== Proteins co-purifying with Myc-tagged DTX2 from human HEK293 cells ==

Myc-tagged full-length DTX2, a Deltex-family RING E3 ubiquitin ligase, was overexpressed in human embryonic kidney HEK293 cells and pulled down with anti-Myc beads. The pull-downs were compared with those from empty-vector cells. The study proposes that the Deltex C-terminal domain binds ADP-ribosylated proteins and brings them to the ligase for ubiquitination.

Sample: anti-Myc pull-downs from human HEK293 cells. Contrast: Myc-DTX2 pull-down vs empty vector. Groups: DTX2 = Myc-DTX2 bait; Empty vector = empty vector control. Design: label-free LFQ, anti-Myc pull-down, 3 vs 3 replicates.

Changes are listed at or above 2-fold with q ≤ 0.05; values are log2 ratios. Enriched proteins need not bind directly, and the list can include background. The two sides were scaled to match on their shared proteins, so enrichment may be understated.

Of 637 proteins compared, 17 were enriched.

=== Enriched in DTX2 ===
- PARP1 – Poly [ADP-ribose] polymerase 1 | +4.5
- XRCC5 – X-ray repair cross-complementing protein 5 | +2.7
- XRCC6 – X-ray repair cross-complementing protein 6 | +2.7
- BAG2 – BAG family molecular chaperone regulator 2 | +1.9
- H4C1 – Histone H4 | +1.7
- HSPA8 – Heat shock cognate 71 kDa protein | +1.6
- HSPA9 – Stress-70 protein, mitochondrial | +1.2
- HSPA1B/HSPA1A – Heat shock 70 kDa protein 1B | +1.1

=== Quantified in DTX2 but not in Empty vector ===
- DTX2 – Probable E3 ubiquitin-protein ligase DTX2 | 3/3 replicates
- HLTF – Helicase-like transcription factor | 3/3 replicates
- RPA1 – Replication protein A 70 kDa DNA-binding subunit | 3/3 replicates
- RPA2 – Replication protein A 32 kDa subunit | 3/3 replicates
- RPA3 – Replication protein A 14 kDa subunit | 3/3 replicates
- SUPT16H – FACT complex subunit SPT16 | 3/3 replicates
- SSRP1 – FACT complex subunit SSRP1 | 3/3 replicates
- TMPO – Lamina-associated polypeptide 2, isoform alpha | 3/3 replicates
- WRN – Bifunctional 3'-5' exonuclease/ATP-dependent helicase WRN | 3/3 replicates

Many of the enriched proteins are DNA repair and replication factors that are known targets of ADP-ribosylation. These include PARP1, the Ku70/Ku80 heterodimer (XRCC6/XRCC5), all three RPA subunits, the FACT complex (SUPT16H, SSRP1), WRN and HLTF. HSP70-family chaperones and BAG2 are also enriched, which is common when a tagged protein is overexpressed and may reflect folding of the bait rather than a functional partnership.